# carB (Carbamoyl phosphate synthase large chain), Staphylococcus aureus [Q2FZ72]

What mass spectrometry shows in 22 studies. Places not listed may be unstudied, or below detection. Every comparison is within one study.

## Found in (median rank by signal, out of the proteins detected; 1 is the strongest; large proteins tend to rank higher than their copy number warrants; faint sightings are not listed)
- cultured cells: rank 210 of 1400 (17 studies, middle half 110 to 350)

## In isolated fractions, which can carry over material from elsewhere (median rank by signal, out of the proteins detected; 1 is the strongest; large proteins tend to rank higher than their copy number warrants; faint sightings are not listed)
- cultured cells, cell surface: rank 88 of 540 (2 studies, 53 to 120)
- cultured cells, culture medium: rank 340 of 1400 (1 study)

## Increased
- ciprofloxacin-sensitive Staphylococcus aureus (strain NCTC 8325 background) | A549 cell infection environment vs TSB medium | 2.1x (n=3)
- ciprofloxacin-resistant Staphylococcus aureus (strain NCTC 8325 background) vs ciprofloxacin-sensitive Staphylococcus aureus (strain NCTC 8325 background) | ciprofloxacin-resistant vs ciprofloxacin-sensitive strain, both in TSB medium | 2.3x (n=3)
- Staphylococcus aureus USA300 JE2 strains grown in Mueller-Hinton broth | monensin-resistant mutant 2 vs susceptible parent strain | 1.7x (n=2)
- Staphylococcus aureus USA300 JE2 strains grown in Mueller-Hinton broth | monensin-resistant mutant 3 vs susceptible parent strain | 1.8x (n=2)
- Staphylococcus aureus USA300 JE2 strains grown in Mueller-Hinton broth | monensin-resistant mutant 4 vs susceptible parent strain | 1.9x (n=2)
- Staphylococcus aureus NCTC 8325 bacteria adhered to 3D-printed Ti-6Al-4V ELI surfaces for 8 h | TiO2 nanotube surface vs plain 3D-printed titanium surface | 3.9x (n=3)

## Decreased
- S. aureus Newman cultured in TSB | crizotinib (0.5x MIC, 2 h) vs untreated | 2.9x (n=3)
- Staphylococcus aureus NCTC 8325 cultures in exponential growth phase | 3.13 µM I16 vs DMSO, exponential phase | 3.5x (n=3)
- Staphylococcus aureus USA300 LAC wild-type cells grown in TSB | 500 µM 2,2-dipyridyl (6 h) vs untreated | 3.7x (n=3)
- secreted proteins from Staphylococcus aureus USA300 LAC cultures grown in TSB | 6 h vs 3 h of growth | 2.7x (n=4)
- secreted proteins from Staphylococcus aureus USA300 LAC cultures grown in TSB | 16 h vs 3 h of growth | 4.7x (n=4)
- Staphylococcus aureus USA300 JE2 cultures in BHI broth | cefazolin (16 µg/mL) vs untreated | 1.8x (n=3)